**Ly6c1 – Lymphocyte antigen 6C1 in Mus musculus [P0CW02]**

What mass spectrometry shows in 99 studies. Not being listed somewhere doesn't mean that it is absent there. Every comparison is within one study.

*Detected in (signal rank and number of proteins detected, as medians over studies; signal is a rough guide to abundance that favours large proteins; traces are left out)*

urine | rank 49 of 420 (5 studies, 9 to 350)
gonadal white adipocytes | rank 570 of 7600 (1 study)
Hepa 1-6 cells | rank 550 of 4500 (1 study)
glomerulus | rank 760 of 6300 (3 studies, 130 to 2700)
soleus muscle | rank 670 of 4200 (3 studies, 200 to 800)
subcutaneous white adipose tissue | rank 1000 of 6900 (2 studies, 820 to 1200)
brown adipose tissue | rank 910 of 5600 (4 studies, 590 to 3600)
epididymal white adipose tissue | rank 1000 of 6700 (2 studies, 910 to 1100)
lung | rank 960 of 5800 (9 studies, middle half 610 to 1900)
skeletal muscle | rank 960 of 3800 (7 studies, 750 to 2600)
gastrocnemius muscle | rank 1000 of 4100 (3 studies, 880 to 1800)
subcutaneous adipose tissue | rank 1500 of 8700 (1 study)
visceral adipose tissue | rank 1800 of 8700 (1 study)
TtT/GF cells | rank 860 of 2000 (1 study)
hepatoma cells | rank 2000 of 8600 (1 study)
kidney glomerulus | rank 2000 of 8800 (1 study)
left ventricle | rank 1500 of 4900 (4 studies, 660 to 2600)
colon | rank 2300 of 9400 (2 studies, 2200 to 2400)
right ventricle | rank 1800 of 4900 (3 studies, 1300 to 2400)
stomach | rank 2400 of 8000 (2 studies, 1200 to 3600)
heart | rank 1700 of 4200 (13 studies, middle half 970 to 2300)
glomeruli | rank 2700 of 9700 (1 study)
tendon | rank 1300 of 2300 (1 study)
C2C12 myotubes | rank 2100 of 5400 (2 studies, 1600 to 2500)
circle of Willis | rank 1800 of 4000 (1 study)
colon epithelial cells | rank 2700 of 7700 (1 study)
spleen | rank 2900 of 8300 (3 studies, 1800 to 4400)
cerebrospinal fluid | rank 1600 of 2500 (2 studies, 1200 to 1900)
prostate | rank 1800 of 3100 (2 studies, 1400 to 2200)
intestine | rank 2900 of 7800 (2 studies, 2500 to 3400)
intestinal epithelial cells | rank 2800 of 7300 (1 study)
mammary xenograft tumor (Homo sapiens with Mus musculus) | rank 3200 of 8100 (1 study)
small cell lung cancer cells | rank 2700 of 5700 (1 study)
tibialis anterior muscle | rank 2100 of 3000 (1 study)
sciatic nerve | rank 2900 of 5800 (2 studies, 1600 to 4200)
pancreas | rank 3500 of 7900 (1 study)
right atrium | rank 2900 of 5500 (1 study)
ovary | rank 3800 of 7900 (1 study)
small intestine | rank 3500 of 6900 (1 study)
left atrium | rank 3200 of 5500 (1 study)
kidney | rank 3200 of 5200 (8 studies, middle half 1500 to 3600)
skin fibroblasts | rank 3500 of 5400 (1 study)
thoracic aorta | rank 4200 of 7900 (1 study)
thymus | rank 4300 of 8000 (1 study)
cerebral cortex | rank 4000 of 6300 (1 study)
hippocampus | rank 4500 of 7300 (1 study)
fibroblasts | rank 4800 of 7900 (1 study)
colon epithelium (Mus musculus with Citrobacter rodentium) | rank 4300 of 6300 (1 study)
pancreatic cancer cells | rank 4600 of 7100 (1 study)
testis | rank 5800 of 8400 (1 study)

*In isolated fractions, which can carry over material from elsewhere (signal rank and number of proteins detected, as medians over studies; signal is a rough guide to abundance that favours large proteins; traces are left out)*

brain microvessels, microvascular fragments | rank 330 of 9100 (1 study)
lung, nuclear extract | rank 600 of 7400 (1 study)
gonadal white adipocytes, culture medium | rank 750 of 6900 (1 study)
dermal microvascular endothelial cells, extracellular vesicles | rank 740 of 3300 (1 study)
small intestinal epithelial cells, membranes | rank 1000 of 6400 (1 study)
bone marrow, membranes | rank 1400 of 8900 (1 study)
kidney, nuclear extract | rank 1900 of 7200 (1 study)

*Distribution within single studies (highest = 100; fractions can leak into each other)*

fractions of 4T1 cells: small extracellular vesicles 100, 2800 g pellet 96, large extracellular vesicles 86, motile vesicles 76, down to blebbisomes 4

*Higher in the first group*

voluntary wheel running vs sedentary, female mice at ZT16 — biceps femoris muscle of young mice — 1.8x (n=3)
4 weeks vs 1 week of age — brain of C57BL/6J mice — 6.8x (n=9)
FOXK1 overexpression vs empty vector, non-stimulated — primary CD4+ T cells from mice transduced with a Foxk1 vector vs primary CD4+ T cells from mice transduced with an empty vector — 2.6x (n=4)
FOXK1 overexpression vs empty vector, both activated with CD3/CD28 for 24 h — primary CD4+ T cells from mice transduced with a Foxk1 vector vs primary CD4+ T cells from mice transduced with an empty vector — 2.2x (n=4)
FOXK1 overexpression vs empty vector, both activated with CD3/CD28 for 48 h — primary CD4+ T cells from mice transduced with a Foxk1 vector vs primary CD4+ T cells from mice transduced with an empty vector — 1.6x (n=4)
wild-type C. rodentium-attached cells (6 dpi) vs uninfected — EpCAM+ colonic epithelial cells sorted from distal colon of C57BL/6 mice — 6.1x (n=3)
CRM12 C. rodentium-attached cells (6 dpi) vs uninfected — EpCAM+ colonic epithelial cells sorted from distal colon of C57BL/6 mice — 3.5x (n=3)
C. rodentium-attached vs non-attached cells, wild-type infection at 6 dpi — EpCAM+ colonic epithelial cells sorted from distal colon of C57BL/6 mice — 1.8x (n=3)
oxaliplatin (50 uM, 48 h) vs vehicle — cultured dorsal root ganglion explants of adult wild-type mice — 1.8x (n=4)
4 weeks vs 1 week of age — kidney of C57BL/6J mice — 4.3x (n=10)
beta-cell Vps41 knockout vs floxed control — pancreatic islets of female mice — 2.1x (n=3)

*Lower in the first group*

Zbed6 knockout vs wild type — C2C12 mouse myoblast cells — 2.1x
CD3/CD28 activation for 48 h vs non-stimulated, empty vector — primary CD4+ T cells from mice transduced with an empty vector — 1.6x (n=4)
Hpb infection (day 14) vs naive, in control mice — duodenum of adult MCPT5WT x ST2f/f littermate control mice — 1.8x (n=4)
CYLD-deficient vs wild-type, day 4 of reprogramming — mouse embryonic fibroblasts and early iPSC colonies during reprogramming with Yamanaka factors — 2.7x (n=3)
Elp3 knockout vs control, both DMSO — mouse EPP2 pancreatic cancer cells with doxycycline-induced Cas9 — 3.6x (n=5)
Ctu1 knockout vs control, both with 50 nM rapamycin — mouse EPP2 pancreatic cancer cells with doxycycline-induced Cas9 — 4.7x (n=5)
50 nM rapamycin (40 h) vs DMSO in Ctu1 knockout cells — mouse EPP2 pancreatic cancer cells with doxycycline-induced Cas9 — 3x (n=5)
medium from Atg7 knockout adipocytes vs medium from wild type adipocytes, both on high-fat diet — medium conditioned for 24 h by gonadal white adipose tissue adipocytes from high-fat-diet-fed mice — 3.4x (n=4)
spared nerve injury vs sham surgery, 14 days after — sciatic nerve of 4-week-old female mice — 1.9x (n=5)
zileuton vs vehicle gel, both with imiquimod — back skin of adult mice — 1.7x (n=6)
2 weeks of hormone pellet vs before treatment — urine of mice — 42x (n=8)
4 weeks of hormone pellet vs before treatment — urine of mice — 150x (n=8)
8 weeks of hormone pellet vs before treatment — urine of mice — 590x (n=8)

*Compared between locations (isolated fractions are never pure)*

brain capillary fraction vs whole brain lysate — Mus musculus — 35x higher (n=4)
kidney vs liver, ZT4 — Mus musculus nuclear extract — quantified only in Kidney ZT4 (n=3)
kidney vs liver, ZT7 — Mus musculus nuclear extract — quantified only in Kidney ZT7 (n=3)
lung vs liver, ZT7 — Mus musculus nuclear extract — quantified only in Lung ZT7 (n=3)
lung vs liver, ZT10 — Mus musculus nuclear extract — quantified only in Lung ZT10 (n=3)